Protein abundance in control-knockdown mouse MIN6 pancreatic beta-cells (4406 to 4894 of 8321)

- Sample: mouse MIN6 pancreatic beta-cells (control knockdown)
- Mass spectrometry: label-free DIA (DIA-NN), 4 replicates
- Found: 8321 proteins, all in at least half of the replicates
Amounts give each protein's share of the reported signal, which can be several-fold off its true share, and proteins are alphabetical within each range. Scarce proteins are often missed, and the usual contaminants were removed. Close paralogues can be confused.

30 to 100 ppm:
- Aamp [J3QN89]
- Acot4 [Q8BWN8]
- Afg2b [A0A7N9VSG0]
- Ankhd1 [E9Q1M6]
- Ankrd26 [D3Z482]
- Ascc1 [Q9D8Z1]
- Atp9a [O70228]
- Borcs5 [Q9D920]
- Bptf [E9Q6A7]
- Btrc [Q3ULA2]
- Camk2g [Q923T9]
- Cars2 [Q8BYM8]
- Cic [Q924A2]
- Clybl [Q8R4N0]
- Commd2 [Q8BXC6]
- Coq4 [Q8BGB8]
- Coq5 [Q9CXI0]
- Cox15 [Q8BJ03]
- Cyp4f17 [G3UW78]
- Ddx51 [Q6P9R1]
- Dhtkd1 [A2ATU0]
- Fat1 [A0A087WRT4]
- Flii [Q9JJ28]
- Fras1 [Q80T14]
- Frg1 [P97376]
- Fyn [P39688]
- Galnt12 [Q8BGT9]
- Gfer [P56213]
- Gsdmd [Q9D8T2]
- Hook3 [Q8BUK6]
- Ibtk [Q6ZPR6]
- Il1r1 [P13504]
- Ilvbl [Q8BU33]
- Jmjd8 [Q3TA59]
- Kif18b [Q6PFD6]
- Kin [Q8K339]
- Lactb [Q9EP89]
- Larp4 [Q8BWW4]
- Lrrc14 [Q8VC16]
- Lyar [Q08288]
- Man2a2 [Q8BRK9]
- Map3k4 [O08648]
- Mbip [Q99LQ1]
- Mlst8 [Q9DCJ1]
- Mre11 [Q61216]
- Mrpl2 [Q9D773]
- Ndc1 [Q8VCB1]
- Npc1 [O35604]
- Nrde2 [Q80XC6]
- Pawr [Q925B0]
- Pgap4 [Q91YV9]
- Pik3c3 [Q6PF93]
- Ppie [Q9QZH3]
- Prkar2b [P31324]
- Ptcd3 [Q14C51]
- Q3TQI7 – Splicing factor C9orf78 homolog
- Rab34 [Q64008]
- Rab5b [P61021]
- Rad50 [P70388]
- Reep2 [Q8VCD6]
- Rsbn1l [D3Z0K6]
- Sap30 [O88574]
- Sart1 [Q9Z315]
- Scrn3 [Q3TMH2]
- Selenok [Q9JLJ1]
- Senp2 [Q91ZX6]
- Sepsecs [Q6P6M7]
- Septin3 [Q9Z1S5]
- Slc25a16 [Q8C0K5]
- Slc38a7 [Q8BWH0]
- Smad1 [Q8C3Y6]
- Smg7 [Q5RJH6]
- Sntb2 [Q61235]
- Spg11 [Q3UHA3]
- Terf2ip [Q91VL8]
- Trak2 [Q6P9N8]
- Trub2 [Q91WG3]
- Tusc3 [Q8BTV1]
- Ugcg [O88693]
- Usp20 [Q8C6M1]
- Usp30 [Q3UN04]
- Vps39 [Q8R5L3]
- Vps72 [Q62481]
- Wdr75 [Q3U821]
- Wdtc1 [Q80ZK9]
- Wipi1 [Q8R3E3]
- Yipf6 [Q8BR70]
- Zfp346 [E9Q7N8]
- Znf512 [Q69Z99]

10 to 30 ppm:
- A1cf [Q5YD48]
- Abhd13 [Q80UX8]
- Acss2 [Q9QXG4]
- Adamts4 [Q8BNJ2]
- Adck1 [Q9D0L4]
- Adh5 [P28474]
- Agfg1 [Q8K2K6]
- Akt3 [Q9WUA6]
- Alas1 [Q8VC19]
- Aldh16a1 [Q571I9]
- Aldh2 [P47738]
- Alms1 [Q8K4E0]
- Ambra1 [A2AH22]
- Anapc7 [Q9WVM3]
- Anln [Q8K298]
- Apaf1 [O88879]
- Aplp1 [Q03157]
- Arel1 [Q8CHG5]
- Arhgap18 [Q8K0Q5]
- Arhgap24 [Q8C4V1]
- Ark2n [Q0VAW6]
- Arpp19 [P56212]
- Aspscr1 [Q8VBT9]
- Atf6 [F6VAN0]
- Atp7a [Q64430]
- Atr [A0A1L1SSL9]
- B3galnt1 [Q920V1]
- Bace1 [P56818]
- Bard1 [O70445]
- Baz1a [O88379]
- Bbs4 [Q8C1Z7]
- Bbs7 [Q8K2G4]
- Bcap29 [Q61334]
- Bcat1 [P24288]
- Becn1 [O88597]
- Bend3 [Q6PAL0]
- Bloc1s6 [Q9R0C0]
- Bltp1 [A2AAE1]
- Bltp3a [B2KF50]
- Bnip1 [Q6QD59]
- Brd8 [Q8R3B7]
- Brpf1 [B2RRD7]
- C2cd3 [Q52KB6]
- C2cd4c [Q5HZI2]
- Cabin1 [G3X8Q1]
- Capn1 [O35350]
- Capn15 [Q9JLG8]
- Cc2d1a [Q8K1A6]
- Ccdc92b [Q5SUE3]
- Cdkal1 [Q91WE6]
- Cdkn2d [Q60773]
- Ceacam1 [Q925P3]
- Cep290 [Q6A078]
- Cep350 [E9Q309]
- Cfap36 [Q8C6E0]
- Cggbp1 [Q8BHG9]
- Chd1 [P40201]
- Chd2 [E9PZM4]
- Chd9 [Q8BYH8]
- Chka [O54804]
- Chl1 [P70232]
- Chmp4b [Q9D8B3]
- Ciao3 [Q7TMW6]
- Clcn2 [Q9R0A1]
- Clic4 [Q9QYB1]
- Cln3 [Q61124]
- Clp1 [Q99LI9]
- Cmss1 [Q9CZT6]
- Cnot7 [Q60809]
- Coa5 [Q99M07]
- Cog4 [Q8R1U1]
- Comtd1 [Q8BIG7]
- Cop1 [Q9R1A8]
- Coq9 [Q8K1Z0]
- Cox7a1 [P56392]
- Cpt1a [P97742]
- Cr1l [A0A0A6YY75]
- Crebbp [P45481]
- Crk [Q64010]
- Crls1 [Q80ZM8]
- Ctcf [Q61164]
- Ctdp1 [Q7TSG2]
- Ctif [Q6PEE2]
- Ctnnal1 [O88327]
- Cttnbp2nl [Q99LJ0]
- Cux1 [P53564]
- Cwc27 [Q3TKY6]
- D3Ertd751e [Q8BGN2]
- Daglb [Q91WC9]
- Dctn6 [Q9WUB4]
- Dda1 [Q9D9Z5]
- Ddx56 [Q9D0R4]
- Dennd4c [A6H8H2]
- Dlgap5 [A0A0R4J0G7]
- Dmap1 [Q9JI44]
- Dnaaf10 [Q8BGF3]
- DSCC1 [Q14AI0]
- Dtnb [O70585]
- Dyrk1a [Q61214]
- Eed [A0A5F8MPX8]
- Ehmt2 [Q9Z148]
- Eif2a [Q8BJW6]
- Eif2b4 [Q61749]
- Elp5 [Q99L85]
- Eml1 [Q05BC3]
- Eno2 [P17183]
- Etv6 [P97360]
- Evl [P70429]
- Evpl [Q9D952]
- Exoc2 [Q9D4H1]
- Exoc6 [A0A5F8MP92]
- Exoc8 [Q6PGF7]
- Exosc9 [Q9JHI7]
- Extl2 [Q9ES89]
- F3 [P20352]
- Fam114a2 [Q8VE88]
- Fam118a [Q91YN1]
- Fam136a [Q9CR98]
- Fam151b [D3YUE4]
- Fam210b [Q9D8B6]
- Fam234b [Q8BYI8]
- Fam98c [E9PYD1]
- Fbxl8 [Q8CIG9]
- Fndc3b [Q6NWW9]
- Fra10ac1 [Q8BP78]
- Frmd4b [Q920B0]
- Gde1 [Q9JL56]
- Gdpd1 [Q9CRY7]
- Gga2 [Q6P5E6]
- Glp1r [O35659]
- Gm55359 [A0A2I3BQS8]
- Gnpnat1 [Q9JK38]
- Gnptab [Q69ZN6]
- Gorasp2 [Q99JX3]
- Gosr2 [O35166]
- Gpc1 [Q9QZF2]
- Gpd1 [P13707]
- Gsdme [Q9Z2D3]
- Hbs1l [Q69ZS7]
- Hdac4 [Q6NZM9]
- Hectd3 [Q3U487]
- Hsd17b7 [O88736]
- Hsdl1 [Q8BTX9]
- Hspa2 [P17156]
- Igsf8 [Q8R366]
- Inpp4a [D3YUL8]
- Insm1 [Q63ZV0]
- Ipo11 [Q8K2V6]
- Ipo8 [Q7TMY7]
- Iqsec1 [Q8R0S2]
- Irgm1 [Q60766]
- Itsn2 [B2RR82]
- Jag2 [Q9QYE5]
- Kbtbd2 [G3X9X1]
- Kcmf1 [Q80UY2]
- Kcnb2 [A6H8H5]
- Kcnma1 [Q08460]
- Kdm5a [Q3UXZ9]
- Keap1 [Q9Z2X8]
- Kif1b [Q60575]
- Kifc3 [O35231]
- Kmt2c [F8WI37]
- Kptn [Q8VCX6]
- Ksr2 [Q3UVC0]
- Lancl1 [O89112]
- Lcmt1 [A0A0U1RNF2]
- Leo1 [Q5XJE5]
- Letmd1 [Q924L1]
- Lipa [Q9Z0M5]
- Lipt1 [Q8VCM4]
- Lnx1 [O70263]
- Loxl2 [P58022]
- Lrrc57 [Q8JZX5]
- Lrrc8d [Q8BGR2]
- Lrrfip1 [Q3UZ39]
- Ltbp3 [Q61810]
- Lysmd1 [Q9D0E3]
- Maff [O54791]
- Maip1 [Q8BHE8]
- Maneal [Q6P1J0]
- Map1a [Q9QYR6]
- Map4k3 [Q99JP0]
- Mcc [E9PWI3]
- Mcl1 [P97287]
- Med24 [A6PW47]
- Meox2 [P32443]
- Mettl14 [Q3UIK4]
- Mfsd10 [Q9D2V8]
- Mgat1 [P27808]
- Mical3 [Q8CJ19]
- Mief1 [Q8BGV8]
- Mier1 [Q5UAK0]
- Mindy2 [Q6PDI6]
- Mkrn1 [Q9QXP6]
- Mlf2 [Q99KX1]
- Mlxipl [Q99MZ3]
- Mms19 [Q9D071]
- Mnat1 [P51949]
- Mnx1 [Q9QZW9]
- Mob1b/Mob1a [Q8BPB0]
- Mocs1 [Q5RKZ7]
- Mpnd [Q3TV65]
- Mrpl11 [Q9CQF0]
- Mrpl20 [Q9CQL4]
- Mrpl40 [Q9Z2Q5]
- Mrpl41 [Q9CQN7]
- Mrps18b [Q99N84]
- Mthfsl [L7N466]
- Mtm1 [Q9Z2C5]
- Mtmr10 [Q7TPM9]
- Mtmr14 [Q8VEL2]
- Mtmr3 [B1ATD4]
- Mtres1 [Q9CQF4]
- Mycbp [Q9EQS3]
- Myo9b [A0A8V5KX73]
- Naa10 [Q9QY36]
- Nap1l5 [Q9JJF0]
- Nat9 [Q3UG98]
- Ncbp3 [Q8BZR9]
- Nck2 [O55033]
- Ndufaf5 [A2APY7]
- Neil1 [Q8K4Q6]
- Nelfcd [Q922L6]
- Nfkb2 [Q9WTK5]
- Nol9 [Q3TZX8]
- Nrbp1 [Q99J45]
- Nsa2 [Q9CR47]
- Nsun5 [Q8K4F6]
- Nudt10/Nudt11 [P0C027]
- Nudt4 [Q8R2U6]
- Nudt9 [Q8BVU5]
- Odr4 [Q4PJX1]
- Osbpl8 [B9EJ86]
- Oscp1 [Q8BHW2]
- Osgep [A0A0R4J1Y3]
- Pacs2 [Q3V3Q7]
- Pag1 [Q3U1F9]
- Papolg [Q6PCL9]
- Parp4 [E9PYK3]
- Pax2 [G3X8Q7]
- Pcbd2 [A0A0R4J1R7]
- Pcbp3 [P57722]
- Pcdhb20 [Q91XZ9]
- Pcnt [A0A1W2P737]
- Pdzk1 [Q9JIL4]
- Pea15 [Q62048]
- Pex12 [Q8VC48]
- Pex3 [Q9QXY9]
- Pex6 [Q99LC9]
- Pgcka1 [Q99K99]
- Pi4kb [Q8BKC8]
- Pign [A0A087WQ32]
- Pip4p1 [Q3TWL2]
- Pip4p2 [Q9CZX7]
- Pir [Q9D711]
- Pja1 [O55176]
- Plbd2 [Q3TCN2]
- Plcg1 [Q62077]
- Plekha3 [Q9ERS4]
- Plekhh3 [Q8VCE9]
- Plpp6 [Q9D4F2]
- Pnkp [Q9JLV6]
- Pnpla8 [Q8K1N1]
- Poc5 [Q9DBS8]
- Pold3 [Q9EQ28]
- Polr2d [Q9D7M8]
- Polrmt [Q8BKF1]
- Pomt2 [Q8BGQ4]
- Ppp1r12a [Q9DBR7]
- Ppp2r1b [Q7TNP2]
- Ppp3r1 [Q63810]
- Prex1 [Q69ZK0]
- Prkag2 [Q91WG5]
- Psmf1 [Q8BHL8]
- Ptgr1 [Q91YR9]
- Ptp4a1 [Q63739]
- Ptpn2 [Q06180]
- Ptprs [B0V2N1]
- Pxmp4 [Q9JJW0]
- Q91WD4 – UPF0415 protein C7orf25 homolog
- Rab19 [P35294]
- Rad9a [Q9Z0F6]
- Ralbp1 [Q62172]
- Rap1gap [A2ALS5]
- Rbfox2 [Q8BP71]
- Rbm7 [Q9CQT2]
- Rexo2 [Q9D8S4]
- Rgp1 [Q8BHT7]
- Rgs3 [Q9DC04]
- Ric8a [Q3TIR3]
- Riox2 [Q8CD15]
- Rnaseh2a [Q9CWY8]
- Rnf40 [Q3U319]
- Rnft1 [Q9DCN7]
- Rpf2 [Q9JJ80]
- Rph3a [P47708]
- Rps26 [P62855]
- Rrn3 [B2RS91]
- Rrp1 [P56183]
- Rwdd4 [Q9CPR1]
- Sacs [Q9JLC8]
- Sco2 [Q8VCL2]
- Sdhaf4 [Q8BTE0]
- Sec24b [Q80ZX0]
- Selenos [Q9BCZ4]
- Sema3c [Q62181]
- Sema4b [Q62179]
- Sgip1 [Q8VD37]
- Sh2d5 [Q8JZW5]
- Sh3kbp1 [Q8R550]
- Shoc2 [O88520]
- Shtn1 [Q8K2Q9]
- Skt [A2AQ25]
- Slc25a13 [Q9QXX4]
- Slc25a32 [Q8BMG8]
- Slc37a4 [A0A1L1SUI3]
- Slc43a2 [Q8CGA3]
- Slc4a10 [Q5DTL9]
- Slc66a3 [Q8C6U2]
- Slc7a3 [P70423]
- Slc9a7 [Q8BLV3]
- Slirp [Q9D8T7]
- Sltm [Q8CH25]
- Smarce1 [O54941]
- Smg5 [Q6ZPY2]
- Smyd2 [Q8R5A0]
- Smyd4 [Q8BTK5]
- Snta1 [Q61234]
- Snw1 [Q9CSN1]
- Sorcs2 [Q9EPR5]
- Spag7 [Q7TNE3]
- Stam [P70297]
- Steap3 [Q8CI59]
- Strip1 [Q8C079]
- Styk1 [Q6J9G1]
- Suco [Q8C341]
- Sumo1 [P63166]
- Svip [Q3UZP4]
- Swap70 [Q6A028]
- Syt4 [P40749]
- Tamm41 [Q3TUH1]
- Tbc1d23 [A0A2I3BRD1]
- Tbcc [A0A0R4J0M1]
- Tceal5 [Q8CCT4]
- Tdp2 [Q9JJX7]
- Telo2 [Q9DC40]
- Tex264 [E9Q137]
- Thbs1 [P35441]
- Thyn1 [Q91YJ3]
- Timm10 [P62073]
- Timm10b [Q9WV96]
- Tmco1 [Q921L3]
- Tmem102 [Q3UPR7]
- Tmem176b [Q9R1Q6]
- Tmem186 [Q9CR76]
- Tmem62 [Q8BXJ9]
- Tmem67 [Q8BR76]
- Tnks [Q6PFX9]
- Tnrc18 [Q80WC3]
- Tprg1l [Q9DBS2]
- Tpst1 [O70281]
- Traf6 [P70196]
- Trappc2l [Q9JME7]
- Trappc3 [O55013]
- Trpm7 [Q923J1]
- Tsr3 [Q5HZH2]
- Ttbk1 [Q6PCN3]
- Ttc33 [Q9D6K7]
- Ttc7b [E9Q6P5]
- Tubgcp5 [Q8BKN5]
- Ube2t [Q9CQ37]
- Ube3d [Q8BX13]
- Ubr1 [O70481]
- Unc13b [A0A140LJ69]
- Urb2 [E9Q7L1]
- Usp3 [Q91W36]
- Usp8 [Q80U87]
- Utp23 [Q9CX11]
- Uxs1 [Q91XL3]
- Vps41 [Q5KU39]
- Vps52 [Q8C754]
- Vstm2l [A2ACD2]
- Wars2 [Q9CYK1]
- Wdr33 [Q8K4P0]
- Xpo4 [Q9ESJ0]
- Xrn2 [Q9DBR1]
- Yrdc [Q3U5F4]
- Zbtb20 [Q8K0L9]
- Zc3h13 [E9Q784]
- Zc3h18 [G3X8T2]
- Zcchc18 [Q8VD24]
- Zdhhc13 [Q9CWU2]
- Zdhhc17 [Q80TN5]
- Zfyve26 [Q5DU37]
- Zhx3 [Q8C0Q2]
- Zmynd8 [A2A483]
- Znf668 [Q8K2R5]
- Znf830 [Q8R1N0]
- Zng1 [Q8VEH6]
- Zyx [Q62523]